# Cd200r1 – Cell surface glycoprotein CD200 receptor 1, Mus musculus

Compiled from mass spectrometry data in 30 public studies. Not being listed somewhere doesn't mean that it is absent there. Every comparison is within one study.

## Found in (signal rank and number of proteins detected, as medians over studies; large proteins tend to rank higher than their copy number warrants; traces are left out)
- mast cells  #800 of 6600 (1 study)
- Hoxb8-derived macrophages  #1100 of 5100 (2 studies, 1100 to 1200)
- bone marrow-derived macrophages  #2100 of 6300 (6 studies, 1900 to 4600)
- liver-recruited macrophages  #1900 of 4600 (1 study)
- gonadal white adipocytes  #2900 of 7600 (1 study)
- preosteoclasts  #2600 of 5600 (1 study)
- Hoxb8-derived neutrophils  #2300 of 3900 (1 study)
- blood basophils  #2300 of 3700 (1 study)
- RAW264.7 cells  #2300 of 3700 (2 studies, 440 to 4200)
- bone marrow-derived dendritic cells  #2200 of 3200 (1 study)
- IMG microglial cells  #3500 of 7700 (2 studies, 3300 to 3700)
- cultured microglia  #3400 of 7000 (1 study)
- bone marrow  #3300 of 6200 (1 study)
- peritoneal macrophages  #4200 of 6800 (1 study)
- femur  #4200 of 6200 (1 study)
- forearm bone  #4300 of 6400 (1 study)
- lung  #5400 of 9700 (1 study)
- spinal cord macrophages  #5600 of 8400 (1 study)

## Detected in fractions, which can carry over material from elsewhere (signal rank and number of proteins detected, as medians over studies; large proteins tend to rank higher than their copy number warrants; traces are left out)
- M1 myeloid leukemia cells, cell surface  #220 of 800 (1 study)

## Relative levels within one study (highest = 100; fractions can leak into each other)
- cultured microglia 100, BV-2 cells 5

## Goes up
- Compound 27 Elovl1 inhibitor (7 days) vs vehicle — membrane fraction of bone marrow cells from INR leukemic mice co-cultured with bone marrow endothelial cells — 2.1x (n=3)
- medium from Atg7 knockout adipocytes vs medium from wild type adipocytes, both on high-fat diet — medium conditioned for 24 h by gonadal white adipose tissue adipocytes from high-fat-diet-fed mice — 1.6x (n=4)
- day 4 neutrophils vs day 0 progenitors, control cells — neutrophils differentiated from mouse Hoxb8 cells for 4 days vs mouse Hoxb8 cell-derived progenitors, before differentiation — quantified only in d4 control (n=3)
- CCl4 vs olive oil control — liver of male C57BL/6 mice — 2.2x (n=3)
- MARCH1 overexpression vs control vector — cell-surface proteins captured from mouse M1 myeloid leukemia cells — 1.6x (n=5)
- IgE and IL-4 vs untreated — cultured primary mouse mast cells — 1.5x (n=4)
- bafilomycin A1 vs mock — MutuDC dendritic cell line from mouse — 3.6x (n=3)
- imiquimod with vehicle gel vs vehicle gel only — back skin of adult mice — 2.4x (n=6)

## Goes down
- LPS (10 ng/ml, 24 h) vs untreated — bone marrow-derived macrophages differentiated in vitro with M-CSF from C57BL/6J mice — 1.6x (n=4)
- LPS (24 h) vs untreated, in wild type cells — immortalized adult-derived mouse microglial (IMG) cells — 1.8x (n=3)
- NPLC0393 vs no NPLC0393, both with CCl4 — liver of male C57BL/6 mice — 1.7x (n=3)